Title: Chlorocebus sabaeus NSFL1C – NSFL1 cofactor

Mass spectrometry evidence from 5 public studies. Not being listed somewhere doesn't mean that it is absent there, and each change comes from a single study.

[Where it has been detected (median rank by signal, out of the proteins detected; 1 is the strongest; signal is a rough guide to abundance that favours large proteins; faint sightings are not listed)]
  COS-7 cells [no. 1300 of 7900 (1 study)]
  Vero E6 cells (Chlorocebus sabaeus with Severe acute respiratory syndrome coronavirus 2) [no. 1200 of 4300 (4 studies, 740 to 2200)]
  Vero E6 cells [no. 2200 of 5100 (2 studies, 2000 to 2400)]